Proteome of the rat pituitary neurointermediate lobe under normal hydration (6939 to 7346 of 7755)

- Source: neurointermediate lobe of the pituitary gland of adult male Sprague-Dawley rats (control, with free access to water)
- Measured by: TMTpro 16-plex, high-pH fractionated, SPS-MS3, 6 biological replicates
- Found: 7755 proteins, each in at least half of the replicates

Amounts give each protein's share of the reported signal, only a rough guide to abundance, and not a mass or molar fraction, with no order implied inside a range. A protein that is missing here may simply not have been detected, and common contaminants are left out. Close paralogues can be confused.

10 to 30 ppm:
{"gene": "A0A0G2JX36", "protein id": "A0A0G2JX36"}
{"gene": "Agfg2", "protein id": "A0A0G2K7G2"}
{"gene": "Amfr", "protein id": "A0A0G2K437"}
{"gene": "Ankh", "protein id": "F1LN34"}
{"gene": "Ankrd16", "protein id": "Q499M5"}
{"gene": "Arhgap29", "protein id": "Q5PQJ5"}
{"gene": "Atp6v0a2", "protein id": "Q2I6B1"}
{"gene": "Begain", "protein id": "A0A0G2K0E5"}
{"gene": "Chi3l1", "protein id": "A4LA56"}
{"gene": "Col13a1", "protein id": "A0A0G2K2Q8"}
{"gene": "Dcc", "protein id": "F1LRN5"}
{"gene": "Dcp1b", "protein id": "D3ZZJ7"}
{"gene": "Dennd6a", "protein id": "D4A544"}
{"gene": "Dgki", "protein id": "F1MAB7"}
{"gene": "Dusp23", "protein id": "D3ZRL3"}
{"gene": "Eepd1", "protein id": "Q5XI74"}
{"gene": "Egflam", "protein id": "B4F785"}
{"gene": "Ephb3", "protein id": "D3ZH39"}
{"gene": "F11r", "protein id": "Q9JHY1"}
{"gene": "F1LVL4", "protein id": "F1LVL4"}
{"gene": "Fam115c", "protein id": "M0RBL7"}
{"gene": "Fam118a", "protein id": "B5DFD4"}
{"gene": "Fam76b", "protein id": "D3Z8B9"}
{"gene": "Fam96a", "protein id": "Q5RJS3"}
{"gene": "Fntb", "protein id": "Q02293"}
{"gene": "Gabbr1", "protein id": "Q924M0"}
{"gene": "Gad1", "protein id": "P18088"}
{"gene": "Galnt13", "protein id": "Q6UE39"}
{"gene": "Gpn1", "protein id": "B1WBZ7"}
{"gene": "Gramd1a", "protein id": "A0A0H2UHS9"}
{"gene": "Gramd1c", "protein id": "D4A135"}
{"gene": "Gtf2h3", "protein id": "Q561R7"}
{"gene": "Ifit3", "protein id": "Q6AYE7"}
{"gene": "Ifnar2", "protein id": "M0R8H7"}
{"gene": "Il11ra1", "protein id": "Q99MF4"}
{"gene": "Ints11", "protein id": "Q3MHC2"}
{"gene": "Jagn1", "protein id": "Q4KM64"}
{"gene": "Kif27", "protein id": "Q7M6Z5"}
{"gene": "Larp4", "protein id": "A0A0G2K8A9"}
{"gene": "LOC100910098", "protein id": "G3V751"}
{"gene": "LOC100910838", "protein id": "D3ZTR6"}
{"gene": "LOC502894", "protein id": "Q566D2"}
{"gene": "Lyve1", "protein id": "D3ZD19"}
{"gene": "Mad2l1", "protein id": "D4ACM2"}
{"gene": "Mb21d2", "protein id": "D4ACS3"}
{"gene": "Mfsd1", "protein id": "D3ZV75"}
{"gene": "Micos10", "protein id": "B2RYW8"}
{"gene": "Mrvi1", "protein id": "D3ZDF3"}
{"gene": "Myo10", "protein id": "D3ZJP6"}
{"gene": "Nat14", "protein id": "D3ZI74"}
{"gene": "Nat2", "protein id": "G3V9K9"}
{"gene": "Ndor1", "protein id": "D4ABT4"}
{"gene": "Nexn", "protein id": "A0A0G2K6I3"}
{"gene": "Nrg1", "protein id": "Q9ESA5"}
{"gene": "Otub2", "protein id": "D3ZAR8"}
{"gene": "Pabir1", "protein id": "Q6AYT4"}
{"gene": "Pag1", "protein id": "A0A0G2K0M5"}
{"gene": "Pcdh10", "protein id": "F1M6B6"}
{"gene": "Pcdhb7", "protein id": "M0R4V1"}
{"gene": "Pcdhgc5", "protein id": "C6JUM5"}
{"gene": "Pdcd2", "protein id": "P47816"}
{"gene": "Pde9a", "protein id": "Q8QZV1"}
{"gene": "Pias1", "protein id": "A9UK05"}
{"gene": "Ppip5k2", "protein id": "A0A096MK18"}
{"gene": "Rac2", "protein id": "Q5U1Y2"}
{"gene": "Rbpj", "protein id": "M0R7Q3"}
{"gene": "Rcbtb2", "protein id": "Q6P798"}
{"gene": "Rdh10", "protein id": "Q80ZF7"}
{"gene": "Rexo4", "protein id": "B1WBN4"}
{"gene": "Rffl", "protein id": "A0A096MJC6"}
{"gene": "RGD1302996", "protein id": "G3V628"}
{"gene": "RGD1305110", "protein id": "A0A0G2K9M0"}
{"gene": "RGD1359108", "protein id": "R9PXU1"}
{"gene": "RGD1562107", "protein id": "D3ZD94"}
{"gene": "Rlc-a", "protein id": "P13832"}
{"gene": "Sap130", "protein id": "D3ZLP9"}
{"gene": "Saysd1", "protein id": "D3ZQ21"}
{"gene": "Sc5d", "protein id": "Q9EQS5"}
{"gene": "Secisbp2", "protein id": "F1LPQ8"}
{"gene": "Slc25a30", "protein id": "Q5PQM9"}
{"gene": "Smyd4", "protein id": "D4AEC7"}
{"gene": "Sp4", "protein id": "Q63158"}
{"gene": "Spa17", "protein id": "Q9Z1K2"}
{"gene": "Spg11", "protein id": "A0A0G2JZP7"}
{"gene": "Syde1", "protein id": "D3ZZN9"}
{"gene": "Taf9b", "protein id": "A0A0G2K6Z1"}
{"gene": "Tmem201", "protein id": "D3ZBW3"}
{"gene": "Tnk2", "protein id": "A0A0G2JYY3"}
{"gene": "Trim65", "protein id": "D3ZY16"}
{"gene": "Tubal3", "protein id": "F1LUM5"}
{"gene": "Ube2b", "protein id": "P63149"}
{"gene": "Vhl", "protein id": "Q64259"}
{"gene": "Wdr12", "protein id": "P61480"}
{"gene": "Wdr36", "protein id": "M0RAY7"}
{"gene": "Zfp23", "protein id": "D3ZLR3"}
{"gene": "Zfr2", "protein id": "D4A148"}
{"gene": "Zmat1", "protein id": "D3ZGI1"}
{"gene": "Znrf2", "protein id": "M0RBD9"}

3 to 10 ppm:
{"gene name": "A0A0G2JXF0", "accession": "A0A0G2JXF0"}
{"gene name": "AABR07037995.1", "accession": "F1M1C9"}
{"gene name": "AABR07060872.1", "accession": "F1LTN6"}
{"gene name": "Abcb1b", "accession": "G3V9J6"}
{"gene name": "Abcb4", "accession": "G3V9C8"}
{"gene name": "Abhd5", "accession": "A0JPK5"}
{"gene name": "Abi3", "accession": "Q6AYC6"}
{"gene name": "Abl2", "accession": "F1M0N1"}
{"gene name": "Akr1b7", "accession": "Q5RJP0"}
{"gene name": "Akr1c13", "accession": "Q7TNW9"}
{"gene name": "Alpg", "accession": "F1M8U7"}
{"gene name": "Ankrd13c", "accession": "D3ZMJ4"}
{"gene name": "Apc2", "accession": "D4A205"}
{"gene name": "Aph1b", "accession": "Q0PY50"}
{"gene name": "Atg101", "accession": "Q6AY69"}
{"gene name": "Atg12", "accession": "Q2TBJ5"}
{"gene name": "Atp4a", "accession": "P09626"}
{"gene name": "Atr", "accession": "D3Z822"}
{"gene name": "Bcar1", "accession": "F1LVA8"}
{"gene name": "Bicc1", "accession": "D3ZDJ9"}
{"gene name": "Bid", "accession": "Q9JLT6"}
{"gene name": "Brap", "accession": "M0RBY8"}
{"gene name": "Btbd1", "accession": "Q5RKI2"}
{"gene name": "Camkv", "accession": "A0A0G2K1R5"}
{"gene name": "Ccdc126", "accession": "B5DEZ3"}
{"gene name": "Cchcr1", "accession": "A0A0G2K6P2"}
{"gene name": "Cd302", "accession": "Q5FVR3"}
{"gene name": "Cd320", "accession": "Q5HZW5"}
{"gene name": "Cdc34", "accession": "D4A453"}
{"gene name": "Cdc42ep1", "accession": "A1A5P0"}
{"gene name": "Cdh10", "accession": "F1LR98"}
{"gene name": "Cdk20", "accession": "Q4KM34"}
{"gene name": "Cdkn2aipnl", "accession": "Q5RK03"}
{"gene name": "Cep120", "accession": "D4A3J3"}
{"gene name": "Cep250", "accession": "F1M7J7"}
{"gene name": "Cers2", "accession": "G3V8V4"}
{"gene name": "Chka", "accession": "Q66HK1"}
{"gene name": "Chmp6", "accession": "D3ZDR2"}
{"gene name": "Chst1", "accession": "Q5RJQ0"}
{"gene name": "Cldn7", "accession": "Q9Z1L1"}
{"gene name": "Cln5", "accession": "A0A1W2Q672"}
{"gene name": "Clns1a", "accession": "Q6P9X1"}
{"gene name": "Clock", "accession": "G3V697"}
{"gene name": "Clstn3", "accession": "Q8R553"}
{"gene name": "Cmss1", "accession": "A0A0H2UHT9"}
{"gene name": "Cmtm4", "accession": "D4A110"}
{"gene name": "Cnot6l", "accession": "F1M642"}
{"gene name": "Crb2", "accession": "D4A3W2"}
{"gene name": "Csnk1e", "accession": "Q9JJ76"}
{"gene name": "Ctla2a", "accession": "D3ZHI6"}
{"gene name": "Ctu1", "accession": "B1WBV0"}
{"gene name": "D4A4L6", "accession": "D4A4L6"}
{"gene name": "Daxx", "accession": "Q6MGC8"}
{"gene name": "Dbndd2", "accession": "Q331S7"}
{"gene name": "Dcaf5", "accession": "G3V6K4"}
{"gene name": "Dcaf6", "accession": "D4A8L4"}
{"gene name": "Dcun1d4", "accession": "D4A0F7"}
{"gene name": "Dfna5", "accession": "Q7TSB6"}
{"gene name": "Dnah11", "accession": "E9PU24"}
{"gene name": "Dnajc30", "accession": "B2RYV0"}
{"gene name": "Dvl1", "accession": "Q9WVB9"}
{"gene name": "Efcab7", "accession": "D3ZZK0"}
{"gene name": "Elac1", "accession": "D3ZB91"}
{"gene name": "Elavl3", "accession": "Q76IJ9"}
{"gene name": "Ell", "accession": "D4A753"}
{"gene name": "Emc6", "accession": "D4ABX9"}
{"gene name": "Epb41l4b", "accession": "B2RYE5"}
{"gene name": "Exosc2", "accession": "D3ZBP3"}
{"gene name": "F1LXY6", "accession": "F1LXY6"}
{"gene name": "F1M1J6", "accession": "F1M1J6"}
{"gene name": "F8a1", "accession": "M0RDU0"}
{"gene name": "Fadd", "accession": "Q8R2E7"}
{"gene name": "Fam103a1", "accession": "D4AD33"}
{"gene name": "Fam115a", "accession": "D3Z8A4"}
{"gene name": "Fam168a", "accession": "D3ZHW1"}
{"gene name": "Fam210a", "accession": "Q5XIJ4"}
{"gene name": "Fam32a", "accession": "B2RYG1"}
{"gene name": "Fcn1", "accession": "Q9WTS8"}
{"gene name": "Fgr", "accession": "Q6P6U0"}
{"gene name": "Fn3k", "accession": "D3ZZU8"}
{"gene name": "Fndc3b", "accession": "D4A0W7"}
{"gene name": "Fuom", "accession": "D4ACG8"}
{"gene name": "Fuz", "accession": "Q3B756"}
{"gene name": "Fyn", "accession": "Q62844"}
{"gene name": "G4", "accession": "Q6MG51"}
{"gene name": "Gabrb3", "accession": "A0A0G2K0J9"}
{"gene name": "Gde1", "accession": "Q9JL55"}
{"gene name": "Gjb6", "accession": "Q6AZ42"}
{"gene name": "Gp1bb", "accession": "Q9JJM7"}
{"gene name": "Gpatch1", "accession": "F1LU70"}
{"gene name": "Gpr37l1", "accession": "B4F7C1"}
{"gene name": "Heca", "accession": "F1M590"}
{"gene name": "Herc3", "accession": "D3ZPP6"}
{"gene name": "Hexim2", "accession": "B2RZ69"}
{"gene name": "Hikeshi", "accession": "Q5M808"}
{"gene name": "Hmbox1", "accession": "D3ZER1"}
{"gene name": "Hmg20a", "accession": "D3Z937"}
{"gene name": "Hoga1", "accession": "D4A2K1"}
{"gene name": "Ift52", "accession": "D4A5T7"}
{"gene name": "Igf2bp2", "accession": "D3ZWZ6"}
{"gene name": "Ighv3-72l1", "accession": "D4ACR1"}
{"gene name": "Inpp4b", "accession": "Q9QWG5"}
{"gene name": "Irf7", "accession": "F7FGY2"}
{"gene name": "Irs2", "accession": "F1MAL5"}
{"gene name": "Ivns1abp", "accession": "A0A0G2QC03"}
{"gene name": "Jund", "accession": "P52909"}
{"gene name": "Kat6a", "accession": "Q5TKR9"}
{"gene name": "Kcna2", "accession": "P63142"}
{"gene name": "Kdm2a", "accession": "D3ZTJ7"}
{"gene name": "Kdm5a", "accession": "A0A096MJZ8"}
{"gene name": "Kif13a", "accession": "D3ZM20"}
{"gene name": "Kng2", "accession": "Q5M8A0"}
{"gene name": "Lcn2", "accession": "P30152"}
{"gene name": "Letm2", "accession": "Q5PQQ5"}
{"gene name": "Lhpp", "accession": "Q5I0D5"}
{"gene name": "Limk2", "accession": "Q5D047"}
{"gene name": "LOC100911196", "accession": "M0R740"}
{"gene name": "LOC102547241", "accession": "A0A0G2K9R1"}
{"gene name": "LOC288913", "accession": "Q05310"}
{"gene name": "LOC499770", "accession": "A0A0G2QC59"}
{"gene name": "LOC689226", "accession": "B2RZ96"}
{"gene name": "Lpin3", "accession": "Q5EBA5"}
{"gene name": "Lrig1", "accession": "D3ZD84"}
{"gene name": "Lsm3", "accession": "D4A7U6"}
{"gene name": "Ltv1", "accession": "Q68FR7"}
{"gene name": "M0R7I5", "accession": "M0R7I5"}
{"gene name": "M0R9U2", "accession": "M0R9U2"}
{"gene name": "Man1a1", "accession": "A0A0G2JW29"}
{"gene name": "Map3k11", "accession": "Q66HA1"}
{"gene name": "Mars2", "accession": "D4A9V7"}
{"gene name": "Mast3", "accession": "A0A0G2JVL3"}
{"gene name": "Mbd1", "accession": "Q66HB8"}
{"gene name": "Mcm3", "accession": "D3ZFP4"}
{"gene name": "Mcm7", "accession": "Q1PS21"}
{"gene name": "Mecom", "accession": "D3ZM26"}
{"gene name": "Mef2bnb", "accession": "D3Z8D3"}
{"gene name": "MGC108823", "accession": "Q5FVQ6"}
{"gene name": "Mgp", "accession": "P08494"}
{"gene name": "Mical2", "accession": "D4A1F2"}
{"gene name": "Mien1", "accession": "D3ZSU7"}
{"gene name": "Mif4gd", "accession": "Q6AXU7"}
{"gene name": "Mlf2", "accession": "D3ZPN3"}
{"gene name": "Mrpl47", "accession": "Q3B8R7"}
{"gene name": "Mrps23", "accession": "D3ZIN7"}
{"gene name": "Mtm1", "accession": "A0A140TAI5"}
{"gene name": "Myl3", "accession": "P16409"}
{"gene name": "Myl9", "accession": "B0BMS8"}
{"gene name": "Nab1", "accession": "Q62722"}
{"gene name": "Ncf2", "accession": "R4I3Z7"}
{"gene name": "Ndufa4l2", "accession": "D3ZXX8"}
{"gene name": "Ndufaf6", "accession": "A0A0H2UI06"}
{"gene name": "Nek4", "accession": "D3ZDV9"}
{"gene name": "Nlgn1", "accession": "Q62765"}
{"gene name": "Notch2", "accession": "G3V8G9"}
{"gene name": "Nova1", "accession": "D4AAF8"}
{"gene name": "NRP", "accession": "Q9QZX1"}
{"gene name": "Nsmce1", "accession": "Q499U6"}
{"gene name": "Ntaq1", "accession": "Q5BJV9"}
{"gene name": "Nupl2", "accession": "D3ZHV0"}
{"gene name": "Ogfod3", "accession": "Q5M843"}
{"gene name": "P4ha2", "accession": "A0A0G2JYL4"}
{"gene name": "Pax7", "accession": "D3ZRA8"}
{"gene name": "Paxip1", "accession": "D3ZSX6"}
{"gene name": "Pggt1b", "accession": "P53610"}
{"gene name": "Phf23", "accession": "Q6AY75"}
{"gene name": "Phldb2", "accession": "A0A1W2Q667"}
{"gene name": "Pianp", "accession": "A0A0G2JVT3"}
{"gene name": "Pibf1", "accession": "D3ZU21"}
{"gene name": "Pign", "accession": "E9PTA5"}
{"gene name": "Pla2r1", "accession": "A0A0G2K457"}
{"gene name": "Plcd3", "accession": "D4A978"}
{"gene name": "Poli", "accession": "D4A8I8"}
{"gene name": "Polr3b", "accession": "D3ZV30"}
{"gene name": "Ppic", "accession": "Q6AYQ9"}
{"gene name": "Ppp2r2c", "accession": "P97888"}
{"gene name": "Prdm2", "accession": "F1LQ66"}
{"gene name": "Prkd1", "accession": "Q9WTQ1"}
{"gene name": "Prmt10", "accession": "D3ZDR5"}
{"gene name": "Prr36", "accession": "D3ZPT0"}
{"gene name": "Psen1", "accession": "P97887"}
{"gene name": "Psen2", "accession": "O88777"}
{"gene name": "Psmf1", "accession": "Q5XIU5"}
{"gene name": "Pstpip2", "accession": "D3ZA66"}
{"gene name": "Ptar1", "accession": "D3ZWG9"}
{"gene name": "Ptcd2", "accession": "D4A9I4"}
{"gene name": "Purg", "accession": "D3ZYS1"}
{"gene name": "R3hdm2", "accession": "G3V9G7"}
{"gene name": "Raf1", "accession": "P11345"}
{"gene name": "Ralgapa2", "accession": "P86411"}
{"gene name": "Rasl12", "accession": "D3ZLK2"}
{"gene name": "Rbfa", "accession": "A0A0G2K1B0"}
{"gene name": "Rcan3", "accession": "Q5D1N7"}
{"gene name": "rCG_21066", "accession": "D3ZJW6"}
{"gene name": "Reep3", "accession": "B0BNL5"}
{"gene name": "Rfx2", "accession": "A0A0G2K7V5"}
{"gene name": "Rfx5", "accession": "D3ZHD7"}
{"gene name": "RGD1305938", "accession": "A0A0G2JVL5"}
{"gene name": "RGD1560470", "accession": "D3ZTF0"}
{"gene name": "Rgs10", "accession": "P49806"}
{"gene name": "Rhbdd1", "accession": "Q4V8F3"}
{"gene name": "Rhbdd3", "accession": "Q642B3"}
{"gene name": "Rmnd5a", "accession": "D3ZWU9"}
{"gene name": "Rnf121", "accession": "D3ZN19"}
{"gene name": "Rnf13", "accession": "Q66HG0"}
{"gene name": "Rnf130", "accession": "Q6Y290"}
{"gene name": "Rnf149", "accession": "D3ZI66"}
{"gene name": "Rnf7", "accession": "D3Z8P1"}
{"gene name": "Rps27l", "accession": "P24051"}
{"gene name": "Rps4y2", "accession": "D3ZX01"}
{"gene name": "Rpusd2", "accession": "D4ACD4"}
{"gene name": "Rrp1", "accession": "Q5M9F3"}
{"gene name": "Rsbn1", "accession": "D4A1U7"}
{"gene name": "Rsbn1l", "accession": "D3ZZH7"}
{"gene name": "Rundc3b", "accession": "A0A0G2JVF1"}
{"gene name": "Sbspon", "accession": "D3ZS55"}
{"gene name": "Scamp4", "accession": "Q9ET20"}
{"gene name": "Scarb1", "accession": "G3V636"}
{"gene name": "Scn4a", "accession": "D3ZW75"}
{"gene name": "Sec14l3", "accession": "B1WC82"}
{"gene name": "Sec14l4", "accession": "D3ZUU8"}
{"gene name": "Sema4f", "accession": "Q9Z143"}
{"gene name": "Sept4", "accession": "A0A096MIX9"}
{"gene name": "Serinc5", "accession": "A0A140TAJ2"}
{"gene name": "Sfswap", "accession": "A0A0G2JZ87"}
{"gene name": "Sft2d2", "accession": "Q4FZV2"}
{"gene name": "Sfxn2", "accession": "G3V8N0"}
{"gene name": "Sgcb", "accession": "D4A5E5"}
{"gene name": "Sgk3", "accession": "M0R582"}
{"gene name": "Sh3bp5", "accession": "Q91Y80"}
{"gene name": "Sin3b", "accession": "B0BNJ0"}
{"gene name": "Sipa1", "accession": "Q6I7S1"}
{"gene name": "Slc18a2", "accession": "Q01827"}
{"gene name": "Slc22a2", "accession": "A0A0G2JSP9"}
{"gene name": "Slc22a6", "accession": "O35956"}
{"gene name": "Slc25a19", "accession": "Q6AYL0"}
{"gene name": "Slc27a3", "accession": "D3ZJA9"}
{"gene name": "Slc29a1", "accession": "O54698"}
{"gene name": "Slc37a4", "accession": "A0A0G2JTY3"}
{"gene name": "Slmo1", "accession": "D3ZAN9"}
{"gene name": "Smarcd1", "accession": "D3ZBS9"}
{"gene name": "Smg5", "accession": "B5DFE5"}
{"gene name": "Snap47", "accession": "Q6P6S0"}
{"gene name": "Snapc1", "accession": "B1WC17"}
{"gene name": "Snx16", "accession": "P57769"}
{"gene name": "Sos2", "accession": "A0A0G2JVU2"}
{"gene name": "Spata5", "accession": "A0A0G2K0I1"}
{"gene name": "Spice1", "accession": "Q5RKG1"}
{"gene name": "Spin1", "accession": "Q4V8J7"}
{"gene name": "Spp2", "accession": "Q62740"}
{"gene name": "Spred1", "accession": "Q3C2P9"}
{"gene name": "Srbd1", "accession": "D4A9B0"}
{"gene name": "Ssbp2", "accession": "F1M3J3"}
{"gene name": "St8sia1", "accession": "G3V7T2"}
{"gene name": "Stxbp4", "accession": "A0A1B0GWP6"}
{"gene name": "Stxbp6", "accession": "D3ZCI5"}
{"gene name": "Sumf2", "accession": "Q5BK78"}
{"gene name": "Swsap1", "accession": "D3ZWS8"}
{"gene name": "Syt6", "accession": "Q62746"}
{"gene name": "Taf9", "accession": "A0A096MJG1"}
{"gene name": "Tbc1d14", "accession": "A0A0G2K7D5"}
{"gene name": "Tbc1d32", "accession": "D4A050"}
{"gene name": "Tchp", "accession": "D3ZY42"}
{"gene name": "Tctn1", "accession": "D4A3L5"}
{"gene name": "Tenm2", "accession": "Q9R1K2"}
{"gene name": "Tesc", "accession": "D3ZTN1"}
{"gene name": "Tex9", "accession": "A0A0G2K5Y3"}
{"gene name": "Thap11", "accession": "D3ZHX2"}
{"gene name": "Tle5", "accession": "A0A0G2JZT6"}
{"gene name": "Tlr3", "accession": "F1LN63"}
{"gene name": "Tmco1", "accession": "Q5I0H4"}
{"gene name": "Tmco3", "accession": "D4A9M9"}
{"gene name": "Tmed1", "accession": "Q5BK85"}
{"gene name": "Tmem131", "accession": "F1M5G8"}
{"gene name": "Tmem175", "accession": "Q6AY05"}
{"gene name": "Tmem51", "accession": "D4AE69"}
{"gene name": "Tmem56", "accession": "D4AAE5"}
{"gene name": "Tmem70", "accession": "D3Z946"}
{"gene name": "Tnfaip8", "accession": "A0A0G2K2P3"}
{"gene name": "Tpgs1", "accession": "D4A463"}
{"gene name": "Tpgs2", "accession": "Q6AXS8"}
{"gene name": "Trpm6", "accession": "F1M7G0"}
{"gene name": "Tsen54", "accession": "D3ZZT6"}
{"gene name": "Tspan8", "accession": "O55158"}
{"gene name": "Tspan9", "accession": "D4AAV9"}
{"gene name": "Tspyl4", "accession": "Q66H46"}
{"gene name": "Tubg2", "accession": "F1LUW9"}
{"gene name": "Txnl4b", "accession": "Q5FVI5"}
{"gene name": "Txnrd3", "accession": "A0A0G2K764"}
{"gene name": "Tyw3", "accession": "D3ZHR8"}
{"gene name": "Ubap1", "accession": "Q5XIS7"}
{"gene name": "Ube2j2", "accession": "Q6AYB7"}
{"gene name": "Ube2q2", "accession": "D4A1G2"}
{"gene name": "Ubn2", "accession": "D4A666"}
{"gene name": "Unc13b", "accession": "A0A0G2K511"}
{"gene name": "Usf1", "accession": "O35410"}
{"gene name": "Usp25", "accession": "D4ACD3"}
{"gene name": "Vopp1", "accession": "B5DEK8"}
{"gene name": "Vwf", "accession": "F1M957"}
{"gene name": "Whsc1l1", "accession": "D3ZK47"}
{"gene name": "Ybx3", "accession": "F1MA18"}
{"gene name": "Zc3h10", "accession": "D3ZLM7"}
{"gene name": "Zc3h8", "accession": "Q6AYB0"}
{"gene name": "Zcchc6", "accession": "D3ZKR9"}
{"gene name": "Zfand6", "accession": "Q6DGF4"}
{"gene name": "Zfp185", "accession": "A0A0G2JUQ6"}
{"gene name": "Zfp192", "accession": "D4A3X9"}
{"gene name": "Zfyve21", "accession": "A0A0G2K9E1"}
{"gene name": "Zmym2", "accession": "D4A3R6"}
{"gene name": "Znf260", "accession": "Q62981"}
{"gene name": "Zscan21", "accession": "Q6AXN8"}